## Homo sapiens PFKFB3 (6-phosphofructo-2-kinase/fructose-2,6-bisphosphatase 3) (entries 1 to 161 of 323)

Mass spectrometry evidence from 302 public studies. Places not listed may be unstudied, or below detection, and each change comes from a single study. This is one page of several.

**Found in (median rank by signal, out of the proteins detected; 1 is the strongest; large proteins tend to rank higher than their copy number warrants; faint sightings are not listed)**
  hCMEC/D3 cells	#400 of 3200 (1 study)
  THP-1 macrophages (Homo sapiens with Vaccinia virus)	#1200 of 7200 (1 study)
  stratum corneum	#850 of 3500 (1 study)
  gingival fibroblasts (Homo sapiens with Human alphaherpesvirus 1)	#1100 of 5200 (1 study)
  Calu-3 cells (Homo sapiens with Severe acute respiratory syndrome coronavirus 2)	#1300 of 7400 (3 studies, 1100 to 2800)
  A549-hACE2 cells	#1400 of 6700 (1 study)
  cardiac microtissue	#1000 of 3300 (1 study)
  metastatic pancreatic ductal adenocarcinoma tumor	#1600 of 7000 (1 study)
  ovarian clear cell carcinoma cells	#1500 of 6100 (1 study)
  A549-hACE2 cells (Homo sapiens with Severe acute respiratory syndrome coronavirus 2)	#1600 of 6700 (1 study)
  THP-1 macrophages	#1600 of 5500 (3 studies, 1100 to 2900)
  monocytes	#1200 of 3000 (1 study)
  MD55A3 cells	#2000 of 7700 (1 study)
  A549-ACE2 cells	#1800 of 6000 (2 studies, 1800 to 1900)
  A549-ACE2 cells (Homo sapiens with Severe acute respiratory syndrome-related coronavirus)	#1900 of 5700 (1 study)
  Calu-3 cells	#2200 of 7400 (2 studies, 1400 to 2900)
  HK-2 cells (Homo sapiens with Severe acute respiratory syndrome coronavirus 2)	#1700 of 4300 (1 study)
  skeletal muscle fibers	#1500 of 3200 (1 study)
  A549 cells (Homo sapiens with Influenza A virus)	#2500 of 8600 (3 studies, 1800 to 4200)
  articular chondrocytes	#2300 of 7200 (1 study)
  A549-ACE2 cells (Homo sapiens with Severe acute respiratory syndrome coronavirus 2)	#2100 of 6000 (2 studies, 1900 to 2400)
  SK-MEL-147 cells	#2500 of 8000 (1 study)
  HaCaT cells (Homo sapiens with Human alphaherpesvirus 1)	#2200 of 5800 (1 study)
  A549 cells	#2500 of 7100 (20 studies, middle half 2000 to 3300)
  LM2 cells	#2700 of 7400 (1 study)
  skin	#2100 of 4300 (2 studies, 470 to 3600)
  A549 cells (Homo sapiens with Severe acute respiratory syndrome coronavirus 2)	#2500 of 6000 (2 studies, 1500 to 3400)
  thyroid	#1500 of 2200 (1 study)
  renal proximal tubular epithelial cells	#2900 of 7500 (1 study)
  TEX cells	#2800 of 6800 (1 study)
  monocyte-derived macrophages	#2600 of 5800 (5 studies, 2100 to 4200)
  renal proximal tubular epithelial cells (Homo sapiens with BK polyomavirus)	#3000 of 7500 (1 study)
  HT-1080 cells	#3100 of 8200 (3 studies, 2400 to 5200)
  SK-MEL-28 cells	#3600 of 11000 (1 study)
  U251 cells	#2800 of 6600 (2 studies, 2500 to 3200)
  medulla oblongata	#1900 of 2900 (1 study)
  EA.hy926 cells	#3100 of 7900 (2 studies, 3000 to 3300)
  dermal microvascular endothelial cells	#2900 of 6700 (2 studies, 2800 to 3000)
  occipital cortex	#2200 of 3800 (1 study)
  Panc-1 cells	#2900 of 6600 (2 studies, 1100 to 4700)
  K029A cells	#2900 of 6600 (1 study)
  iPSC-derived neurons	#3100 of 7500 (2 studies, 2700 to 3500)
  head and neck squamous cell carcinoma tumor	#3500 of 9200 (1 study)
  pleura	#2700 of 5500 (1 study)
  KBM-7 cells	#3200 of 7500 (1 study)
  A431 cells	#3300 of 7900 (1 study)
  T47D cells	#2800 of 5600 (5 studies, 2400 to 3000)
  urothelial cells	#3200 of 7500 (1 study)
  NCI-H1975 cells	#3300 of 7900 (1 study)
  urothelial cells (Homo sapiens with BK polyomavirus)	#3300 of 7500 (1 study)
  glioblastoma cells	#3600 of 8700 (2 studies, 3000 to 4200)
  low-density neutrophils	#2200 of 3200 (1 study)
  glioma stem cells	#3200 of 7000 (1 study)
  A375 cells	#3300 of 7000 (6 studies, 1300 to 4100)
  brain	#2400 of 3800 (1 study)
  DU145 cells	#3100 of 6200 (2 studies, 3000 to 3200)
  macrophages	#2500 of 3900 (1 study)
  colon organoids	#3400 of 7500 (1 study)
  tumor pericytes	#3000 of 5600 (1 study)
  BT-549 cells	#3400 of 7200 (2 studies, 2900 to 3900)
  A549 cells (Homo sapiens with Influenza B virus)	#2900 of 5300 (1 study)
  RKO cells	#3400 of 7000 (5 studies, 2600 to 5100)
  blood neutrophils	#2800 of 4500 (3 studies, 1500 to 2900)
  kidney tubular epithelial cells	#4000 of 9200 (1 study)
  DKFZ-BT40 cells	#3100 of 5600 (1 study)
  IMR-90 cells	#3700 of 7500 (1 study)
  lung tumor	#3500 of 6800 (2 studies, 3500 to 3600)
  dermal fibroblasts	#3300 of 5900 (1 study)
  HCT116 cells	#3800 of 7600 (10 studies, middle half 3600 to 4600)
  OCI-Ly1 cells	#3800 of 7900 (1 study)
  lymphoma cell lines	#4100 of 9100 (1 study)
  melanoma cells	#3700 of 7400 (1 study)
  BLM cells	#3800 of 7700 (1 study)
  RCC4 cells	#3500 of 6300 (1 study)
  Ramos cells	#3600 of 6800 (1 study)
  MDA-MB-231 cells	#3400 of 6200 (6 studies, 3000 to 6300)
  A549 cells (Homo sapiens with Human adenovirus C serotype 5)	#3300 of 5600 (1 study)
  A-498 cells	#3800 of 7400 (1 study)
  SUM159PT cells	#3500 of 6400 (3 studies, 2700 to 4000)
  SW1463 cells	#4100 of 8600 (1 study)
  LS180 cells	#4600 of 11000 (1 study)
  MCF10A cells	#3800 of 7300 (4 studies, 3000 to 5800)
  MDA-MB-231-LM2 cells	#3300 of 5600 (1 study)
  MDA-MB-468 cells	#4100 of 8200 (2 studies, 3900 to 4200)
  HEK293 Flp-In cells	#4100 of 8400 (1 study)
  MEL202 R625G-DEG cells	#4000 of 7900 (1 study)
  DLD-1 cells	#4100 of 8100 (2 studies, 2700 to 5500)
  LPS141 cells	#4100 of 8200 (1 study)
  tonsil	#3200 of 5000 (1 study)
  HFFF-TERT fibroblasts (Homo sapiens with Human betaherpesvirus 5)	#3800 of 7000 (2 studies, 3300 to 4300)
  Burkitt lymphoma tumor	#3200 of 4900 (1 study)
  HFFF-TERT fibroblasts (Homo sapiens with human cytomegalovirus)	#3500 of 5800 (1 study)
  T cells	#3200 of 4800 (4 studies, 2100 to 3700)
  D283 Med cells	#4600 of 9600 (1 study)
  memory T cells	#3500 of 5500 (1 study)
  iPSC-derived macrophages	#4000 of 7200 (2 studies, 2600 to 5500)
  luminal progenitor cells	#3600 of 5800 (1 study)
  TIG-3 cells	#3900 of 6700 (1 study)
  ARPE-19 cells	#4300 of 8300 (1 study)
  A2780 cells	#4100 of 7300 (1 study)
  SK-BR-3 cells	#3600 of 5600 (1 study)
  Caco-2 cells (Homo sapiens with Severe acute respiratory syndrome coronavirus 2)	#4200 of 7400 (1 study)
  Caco-2 cells	#4200 of 7400 (1 study)
  H441 cells	#4300 of 7700 (2 studies, 4000 to 4600)
  prostate cancer cells	#4800 of 9600 (1 study)
  MEG-01 cells	#4200 of 7300 (2 studies, 4100 to 4300)
  HAP1 cells	#4200 of 7200 (6 studies, 4000 to 4700)
  U2OS cells	#4400 of 8000 (4 studies, 4200 to 5500)
  THP-1 cells	#4100 of 6600 (2 studies, 4000 to 4100)
  CD8+ CAR-T cells	#4000 of 6400 (1 study)
  HMy2.C1R cells	#4400 of 7700 (1 study)
  DKFZ-BT66 cells	#3800 of 5700 (1 study)
  retinal pigment epithelium	#4200 of 7100 (1 study)
  Huh7 cells	#4800 of 9000 (4 studies, 3900 to 6700)
  MIA PaCa-2 cells	#4500 of 7800 (2 studies)
  brain endothelial cells	#4700 of 8500 (1 study)
  KM12C cells	#4200 of 6800 (1 study)
  SW620 cells	#4200 of 6800 (3 studies, 2200 to 5400)
  induced pluripotent stem cells	#4600 of 7900 (4 studies, 1300 to 5100)
  SW1990 cells	#4300 of 7000 (1 study)
  NCI-H2030 cells	#3900 of 5600 (2 studies, 3500 to 4200)
  HEK293 cells	#4400 of 7300 (17 studies, middle half 3800 to 4900)
  lentoid bodies	#4800 of 8700 (1 study)
  mesangial cells	#4300 of 6800 (1 study)
  colon cancer cells	#4100 of 6100 (1 study)
  SH-SY5Y cells	#4800 of 8400 (3 studies, 4100 to 6600)
  SK-MEL-2 cells	#4200 of 6600 (1 study)
  MFM223 and MDA-MB-231 cells	#4300 of 6900 (1 study)
  transplanted colon organoids	#4300 of 6700 (1 study)
  lung	#5200 of 9800 (2 studies, 4000 to 6400)
  HaCaT cells	#4800 of 8400 (3 studies, 2100 to 4800)
  HUVEC-CS cells	#4100 of 5900 (1 study)
  PSN1 cells	#5000 of 8900 (1 study)
  HFFF2 cells (Homo sapiens with Human betaherpesvirus 5)	#4400 of 6800 (1 study)
  HL-60 cells	#4000 of 5900 (1 study)
  fibroblasts (Homo sapiens with Human betaherpesvirus 5)	#4400 of 6900 (1 study)
  SK-N-BE(2) cells	#4600 of 7600 (1 study)
  umbilical vein endothelial cells	#4300 of 6500 (1 study)
  KM12SM cells	#4400 of 6700 (1 study)
  pancreas	#4300 of 6200 (1 study)
  HFFF2 cells	#4400 of 6700 (1 study)
  foreskin fibroblasts	#5100 of 9000 (1 study)
  iPSC-derived midbrain progenitor cells	#4400 of 6700 (1 study)
  cerebral organoids	#4200 of 6100 (1 study)
  Flp-In T-REx 293 cells	#5000 of 8300 (1 study)
  HEK293T cells	#4700 of 7400 (11 studies, middle half 3800 to 5000)
  pericytes	#4400 of 6500 (1 study)
  embryoid bodies	#4600 of 7200 (1 study)
  lung endothelial cells	#5000 of 8500 (1 study)
  LS1034 cells	#4900 of 7900 (1 study)
  LNCaP AI cells	#4500 of 6700 (1 study)
  Flp-In 293 cells	#4800 of 7700 (1 study)
  embryonic stem cells	#5200 of 9000 (1 study)
  choroid plexus organoids	#4400 of 6300 (1 study)
  fibroblasts	#4600 of 7000 (2 studies, 4300 to 4900)
  OECM-1 cells	#4500 of 6700 (1 study)
  EBC-1 cells	#4700 of 7100 (1 study)
  intestinal organoid monolayers (Homo sapiens with microbial community)	#4400 of 6300 (1 study)
  LP-1 cells	#5000 of 8100 (1 study)
  JJN-3 cells	#5100 of 8400 (1 study)
  SNU-C5 cells (Homo sapiens with Escherichia coli)	#5400 of 9100 (1 study)